SNAP23 – Synaptosome associated protein 23, Chlorocebus sabaeus

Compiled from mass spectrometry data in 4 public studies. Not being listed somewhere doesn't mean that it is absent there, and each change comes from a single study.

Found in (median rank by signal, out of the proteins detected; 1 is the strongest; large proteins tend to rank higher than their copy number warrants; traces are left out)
• Vero E6 cells	#2100 of 5100 (2 studies, 580 to 3700)
• COS-7 cells	#2800 of 7900 (1 study)
• Vero E6 cells (Chlorocebus sabaeus with Severe acute respiratory syndrome coronavirus 2)	#2200 of 4400 (3 studies, 1600 to 3600)